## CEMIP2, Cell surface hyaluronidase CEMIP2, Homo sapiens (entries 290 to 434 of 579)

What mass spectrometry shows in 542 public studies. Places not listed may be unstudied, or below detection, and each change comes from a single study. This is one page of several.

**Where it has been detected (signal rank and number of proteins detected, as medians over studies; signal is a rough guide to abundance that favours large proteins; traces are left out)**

SET-2 cells  rank 3800 of 5900 (1 study)
CD4+ CAR-T cells  rank 3500 of 5100 (1 study)
cultured cancer cells  rank 4500 of 8300 (1 study)
hESC-derived organoids  rank 4200 of 7200 (1 study)
craniopharyngioma  rank 3600 of 5300 (1 study)
hepatocytes  rank 3600 of 5200 (1 study)
synovial membrane  rank 4200 of 7000 (1 study)
prefrontal cortex  rank 4600 of 8500 (1 study)
PEO1 cells  rank 4100 of 6300 (1 study)
MCF10A cells  rank 4400 of 7400 (3 studies, 3800 to 4400)
H441 cells  rank 4500 of 7700 (2 studies, 4300 to 4700)
LP-1 cells  rank 4600 of 8100 (1 study)
melanoma  rank 4400 of 7300 (1 study)
head and neck squamous cell carcinoma tumor  rank 5000 of 9200 (1 study)
NCI-H929 cells  rank 4800 of 8500 (1 study)
SNU-C5 cells (Homo sapiens with Escherichia coli)  rank 5000 of 9100 (1 study)
choroid plexus organoids  rank 4200 of 6300 (1 study)
differentiated neural progenitor cells  rank 4100 of 5900 (1 study)
SK-MEL-147 cells  rank 4700 of 8000 (1 study)
SNU-C5 cells  rank 4700 of 8000 (1 study)
T-REx-293 cells  rank 5100 of 8900 (1 study)
BT-20 cells  rank 4900 of 8100 (1 study)
RCC4 cells  rank 4300 of 6300 (1 study)
T-ALL cells  rank 4700 of 7500 (1 study)
SH-SY5Y cells  rank 5300 of 9400 (2 studies, 5100 to 5500)
VCaP cells  rank 4600 of 7100 (1 study)
midbrain organoids  rank 4400 of 6300 (1 study)
pancreatic neuroendocrine neoplasm  rank 4600 of 7000 (1 study)
HEK293T cells  rank 5000 of 8100 (6 studies, 3000 to 6200)
EBC-1 cells  rank 4700 of 7100 (1 study)
breast  rank 4800 of 7300 (1 study)
breast tumor  rank 4700 of 6700 (1 study)
MIA PaCa-2 cells  rank 5100 of 7700 (2 studies, 4800 to 5500)
BLM cells  rank 5200 of 7700 (1 study)
COR-L24 cells  rank 5600 of 8500 (1 study)
trophectoderm-like cells  rank 5700 of 8600 (1 study)
HEK293 Flp-In cells  rank 5700 of 8400 (1 study)

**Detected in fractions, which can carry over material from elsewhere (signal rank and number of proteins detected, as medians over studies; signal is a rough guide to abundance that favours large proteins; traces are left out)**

OVCAR-8 cells, cell surface  rank 17 of 1300 (1 study)
B cells, cell surface  rank 14 of 380 (1 study)
HF-TERT fibroblasts, cell surface (Homo sapiens with human cytomegalovirus)  rank 31 of 1700 (1 study)
B cells, cell surface (Homo sapiens with Human gammaherpesvirus 4)  rank 21 of 410 (1 study)
plasma cells, cell surface  rank 70 of 3500 (1 study)
HaCaT cells, cell surface  rank 42 of 1100 (1 study)
monocytes, cell surface  rank 40 of 500 (1 study)
HFFF-TERT fibroblasts, cell surface  rank 82 of 1900 (2 studies, 70 to 95)
MDA-MB-231 cells, mitochondria  rank 92 of 2100 (1 study)
Huh7 cells, cytoplasm  rank 170 of 5700 (1 study)
pancreatic stellate cells, cell surface  rank 99 of 1800 (1 study)
PANC-1 cells, cell surface  rank 94 of 1400 (1 study)
A549 cells, early endosomes (Homo sapiens with Influenza A virus)  rank 260 of 7400 (1 study)
CD14+ monocytes, cell surface  rank 67 of 500 (1 study)
AGS cells, extracellular vesicles  rank 140 of 1400 (1 study)
AGS cells, extracellular vesicles (Homo sapiens with Helicobacter pylori)  rank 150 of 1600 (1 study)
T47D cells, mitochondria  rank 170 of 2100 (1 study)
virions (Zaire ebolavirus with Homo sapiens)  rank 240 of 3300 (1 study)
metastatic melanoma tissue, extracellular vesicles  rank 340 of 6000 (1 study)
A549 cells, late endosomes (Homo sapiens with Influenza A virus)  rank 390 of 7200 (1 study)
kidney organoids, cell surface  rank 95 of 350 (1 study)
N/TERT keratinocytes, cell surface  rank 280 of 2800 (1 study)
amniotic fluid, extracellular vesicles  rank 340 of 4100 (2 studies, 210 to 470)
COLO 205 cells, extracellular vesicles  rank 250 of 2100 (1 study)
T128 cells, cell surface  rank 320 of 2800 (1 study)
BV-173 cells, cell surface  rank 340 of 2500 (1 study)
iPSC-derived astrocytes, extracellular vesicles (Homo sapiens with JC polyomavirus)  rank 490 of 3600 (1 study)
trophectoderm stem cells, extracellular vesicles  rank 390 of 2300 (1 study)
iPSC-derived astrocytes, extracellular vesicles  rank 510 of 3600 (1 study)
MIA PaCa-2 cells, cell surface  rank 340 of 1300 (1 study)
glioblastoma cells, mitochondria-associated membranes  rank 840 of 7500 (1 study)
pancreatic cancer cell lines, cell surface  rank 580 of 3600 (1 study)
HEK293T cells, extracellular vesicles  rank 640 of 4200 (1 study)
pancreatic cancer stem cells, culture medium  rank 390 of 1400 (1 study)
MCF-7 cells, extracellular vesicles  rank 460 of 2000 (1 study)
HepG2 cells, mitochondria  rank 440 of 1700 (1 study)
ARH-77 cells, cell surface  rank 560 of 2500 (1 study)
PNT2 cells, membranes  rank 660 of 3000 (1 study)
rhabdomyosarcoma cells, membranes  rank 770 of 3300 (1 study)
SK-N-AS cells, plasma membrane  rank 880 of 4400 (1 study)
retina, RIPA buffer extract  rank 910 of 4600 (1 study)
MRC-5 cells, membranes  rank 740 of 2800 (1 study)
Huh7 cells, nucleus  rank 950 of 4200 (1 study)
LAPC-4 cells, extracellular vesicles  rank 1200 of 5600 (1 study)
cerebral cortex, microvessels  rank 1400 of 6100 (1 study)
fibroblasts, organelles (Homo sapiens with Murine respirovirus)  rank 1600 of 6700 (1 study)
fibroblasts, organelles  rank 1700 of 6700 (1 study)

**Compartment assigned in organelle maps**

plasma membrane  U2OS cells, iNeurons, CFBE41o- cells, A549 cells

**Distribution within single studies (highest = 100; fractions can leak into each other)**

biliary tract cancer cell lines 100, autonomic ganglia cancer cell lines 78, thyroid cancer cells 75, liver cancer cell lines 68, down to haematopoietic and lymphoid cancer cell lines 20
hCMEC/D3 cells plasma membrane 100, HBMEC/ciB cells plasma membrane 69, hCMEC/D3 cells crude membranes 57, HBMEC/ciB cells crude membranes 45
BT-20 cells 100, HCC38 cells 93, HCC1143 cells 90, CAL-51 cells 85, down to T47D cells 31
MDA-MB-231 cells 100, BT-549 cells 98, MDA-MB-468 cells 92, HCC1937 cells 69, down to MDA-MB-453 cells 41
Kupffer cells 100, liver sinusoidal endothelial cells 84, hepatic stellate cells 75, hepatocytes 7
HT-29 cells 100, induced pluripotent stem cells 62, RKO cells 8
BV-173 cells cell surface 100, SUP-B15 cells cell surface 48, KOPN-8 cells cell surface 16, RS4;11 cells cell surface 15, down to TOM-1 cells cell surface 3
A375 cells 100, G-361 cells 39, SK-MEL-3 cells 27, SH-4 cells 20, down to SK-MEL-1 cells 12
TALL-104 cells 100, 697 cells 45, Kasumi-10 cells 44, Kasumi-2 cells 39, down to PEER cells 10
SU.86.86 cells 100, TT cells 61, KYSE-270 cells 41, COR-L24 cells 2
PNT2 cells membranes 100, Caco-2 cells membranes 12
fractions of trophectoderm stem cells: extracellular vesicles 100, nanovesicles 13, whole 12
RPE1 cells 100, U2OS cells 89, HCT116 cells 24, HEK293T cells 22
Huh7 cells 100, Hep3B cells 91, HuH-6 cells 72, PLC/PRF/5 cells 63, down to HLE cells 12
SK-MEL-2 cells 100, NCI-H1975 cells 27, NCI-H2030 cells 27, LPS141 cells 27, down to A431 cells 5
HPAC cells 100, AsPC-1 cells 41, Panc 10.05 cells 24, SW1990 cells 9, down to PANC-1 cells 2
HepG2 cells 100, A549 cells 84, U2OS cells 51, K562 cells 13, down to RKO cells 5
Huh7 cells 100, Hep3B cells 90, Huh-6 cells 71, PLC/PRF/5 cells 63, down to HLE cells 12
NCI-H1437 cells culture medium 100, NCI-H23 cells culture medium 38, NCI-H1975 cells culture medium 35
astrocytes membranes 100, GIN8 cells membranes 46
KURAMOCHI cells 100, NIH:OVCAR-3 cells 85, JHOC-5 cells 85, A2780 cells 84, down to OVSAHO cells 30
fractions of neural stem cells: nucleus 100, whole 61, cytosol 36
fractions of DiFi cells: extracellular vesicles 100, heavy extracellular vesicles 8
fractions of HEK293T cells: REEP5-positive ER membrane vesicles 100, microsomes 64, whole 13
fractions of HEK293T cells: SEC61b-positive ER membrane vesicles 100, microsomes 100, whole 30
fractions of MDA-MB-231 cells: motile vesicles 100, large extracellular vesicles 89, blebbisomes 49, small extracellular vesicles 27

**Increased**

CR-1-31-B (10 nM, 36 h) vs DMSO — human A375 melanoma cells — 2.7× (n=4)
PRDX6 knockdown vs control siRNA — human A549 lung carcinoma cells — 2.2× (n=3)
PRDX6 knockdown vs control siRNA, both with 4 Gy ionizing radiation — human A549 lung carcinoma cells — 1.9× (n=3)
colon tumour vs non-tumour mucosa — extracellular vesicles isolated from the interstitium of human colon tissue — 2.3× (n=10)
FBL knockdown vs scrambled control, 96 h — cultured human cells — 1.3× (n=3)
doxycycline-induced anti-PRSS35 shRNA vs anti-PRSS35 shRNA without doxycycline (DMSO) — extracellular matrix purified from cultured human dermal fibroblasts with inducible shRNA, treated with sorbitol — 3× (n=3)
embryoid bodies vs iPSCs — embryoid bodies differentiated from human hi12 iPSCs vs human hi12 induced pluripotent stem cells — 1.7× (n=3)
HSV-1 infection 72 h vs 0 h — human gingival fibroblasts cultured in vitro — 1.6× (n=3)
gefitinib-resistant HCC827/GR vs parental HCC827 — human HCC827 lung adenocarcinoma cells — 2× (n=3)
chronic heat stress 39 °C for 4 days vs 37 °C, wild type — human HEK293T cells — 2.1× (n=3)
chronic heat stress 39 °C for 4 days vs 37 °C, Hsp90α knockout — human HEK293T cells — 2.1× (n=3)
CD44 siRNA knockdown vs control — human Hs578T breast cancer cells — 1.4× (n=3)
miR-940 overexpression vs control pre-miR transfection — human HT-1080 fibrosarcoma cells — 1.6× (n=4)
ADAM15 siRNA knockdown vs non-targeting control siRNA — serum-free conditioned medium of human HTB94 chondrosarcoma cells — 1.5× (n=3)
ionizing radiation-induced senescence vs proliferating cells — human hTERT RPE-1 retinal pigment epithelial cells — 1.9× (n=4)
9 days of differentiation vs undifferentiated iPSCs — human iPSC-derived NGN2-induced glial-free excitatory neurons (igNeurons) differentiated from iPSCs — 1.9× (n=3)
day 14 of neuronal induction vs undifferentiated iPSCs — human iPSC-derived cells carrying doxycycline-inducible NGN2, cultured feeder-free — 2.1× (n=3)
day 60 vs day 5 of maturation, cTnC D65A mutant — human iPSC-derived cardiomyocytes — 2.2× (n=3)
iPSC-derived endothelial cells (day 21) vs undifferentiated iPSCs — human iPSC-derived endothelial cells vs human induced pluripotent stem cells — 2.3× (n=3)
day 17 of differentiation vs day 0 — human induced pluripotent stem cells differentiated into keratinocytes in culture — 3.2× (n=5)
day 7 of neuronal differentiation vs undifferentiated iPSCs — human KOLF2.1J iPSCs differentiated into neurons in culture — 2× (n=5)
day 10 of neuronal differentiation vs undifferentiated iPSCs — human KOLF2.1J iPSCs differentiated into neurons in culture — 1.6× (n=5)
day 5 vs day 0 of doxycycline-induced NGN3 differentiation — human NGN3-inducible iPSC-derived neurons (NGN3m line) differentiated in culture — 2.5× (n=3)
day 5 vs day 3 of doxycycline-induced NGN3 differentiation — human NGN3-inducible iPSC-derived neurons (NGN3m line) differentiated in culture — 2.2× (n=3)
day 7 of differentiation vs day 0 iPSCs — human Ff-I01 iPSCs differentiated into hepatocyte-like cells in 2D culture — 1.5× (n=3)
day 9 of differentiation vs day 0 iPSCs — human Ff-I01 iPSCs differentiated into hepatocyte-like cells in 2D culture — 1.8× (n=3)
day 11 of differentiation vs day 0 iPSCs — human Ff-I01 iPSCs differentiated into hepatocyte-like cells in 2D culture — 2.3× (n=3)
day 13 of differentiation vs day 0 iPSCs — human Ff-I01 iPSCs differentiated into hepatocyte-like cells in 2D culture — 3.4× (n=3); this study has 2 more such comparisons
pitavastatin (24 h) vs DMSO, in BRAF-inhibitor resistant cells — human K029A melanoma cells — 1.3× (n=3)
chronic BRAF-inhibitor resistant vs parental, both DMSO-treated — human K029A melanoma cells — 3.5× (n=3)
pitavastatin (24 h) vs DMSO, in LacZ-expressing cells — chronically BRAF-inhibitor adapted human K029A melanoma cells — 1.5× (n=3)
MYLIP knockdown vs non-targeting control — lysosomes isolated by Lyso-IP from human K562 CRISPRi cells (total lysosomal extract) — 1.6× (n=3)
ATP6V1E1 knockdown vs non-targeting control — lysosomes isolated by Lyso-IP from human K562 CRISPRi cells (total lysosomal extract) — 3.3× (n=3)
hepatocellular carcinoma tumor vs adjacent non-tumor tissue — liver tissue from patients with hepatocellular carcinoma — 2.2× (n=124)